Rhodotorula toruloides Translation initiation factor 5B (RHTO_00975)

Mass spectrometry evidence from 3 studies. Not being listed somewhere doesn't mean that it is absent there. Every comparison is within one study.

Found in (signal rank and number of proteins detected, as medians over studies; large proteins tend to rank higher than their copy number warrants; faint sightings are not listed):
  cultured cells — #1100 of 2800 (3 studies, 710 to 1300)

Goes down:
  Rhodotorula toruloides cells grown on xylose in batch bioreactors; 120 h stationary phase vs 48 h exponential phase: 1.6× (n=3)
  Rhodotorula toruloides cells grown on xylose in batch bioreactors; 168 h late stationary phase vs 48 h exponential phase: 1.6× (n=3)